Bap55, Brahma associated protein 55kD, Drosophila melanogaster

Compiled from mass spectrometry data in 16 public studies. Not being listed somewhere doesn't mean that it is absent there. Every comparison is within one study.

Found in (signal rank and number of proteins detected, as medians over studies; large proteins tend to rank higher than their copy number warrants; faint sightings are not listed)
* S2R+ cells  #750 of 4200 (1 study)
* embryo  #640 of 1600 (1 study)
* S2 cells (Drosophila melanogaster with Cricket paralysis virus)  #770 of 1400 (1 study)
* S2 cells  #780 of 1400 (1 study)
* prepupa  #2600 of 6900 (1 study)
* larva  #2500 of 5100 (2 studies, 2300 to 2700)
* head  #2600 of 5300 (3 studies, 1700 to 2800)

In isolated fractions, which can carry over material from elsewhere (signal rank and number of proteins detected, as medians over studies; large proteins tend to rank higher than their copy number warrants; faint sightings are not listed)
* embryo, nuclear matrix  #59 of 1300 (1 study)
* embryo, nucleus  #170 of 3600 (1 study)
* L2-4 cells, final pellet  #480 of 3300 (1 study)
* Kc167 cells, nucleus  #550 of 3600 (1 study)
* L2-4 cells, chromatin  #610 of 3400 (1 study)
* L2-4 cells, soluble nuclear extract  #760 of 3800 (1 study)
* L2-4 cells, cytoplasm  #740 of 3300 (1 study)
* L2-4 cells, membranes  #930 of 3900 (1 study)

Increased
* dissected guts of adult male Drosophila melanogaster; P. entomophila infection (6 h) vs uninfected: 1.9-fold (n=5)
* dissected guts of adult male Drosophila melanogaster; P. entomophila infection (16 h) vs uninfected: 2.5-fold (n=5)
* dissected guts of adult female Drosophila melanogaster; P. entomophila infection (16 h) vs uninfected: 3.1-fold (n=5)

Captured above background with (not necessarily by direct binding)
* anti-FLAG pull-downs from Drosophila melanogaster ovaries; H2A.Z-FlagHA pull-down vs control pull-down: quantified only in H2A.Z bait (n=3)
* immunoprecipitates from Drosophila melanogaster S2 cells; anti-RPII215 IP from UV-irradiated cells vs control IgG IP: 2.3-fold (n=6)
* nuclear extracts of Drosophila S2 cells; hangover-GFP anti-GFP IP vs untagged control anti-GFP IP: 4.7-fold (n=3)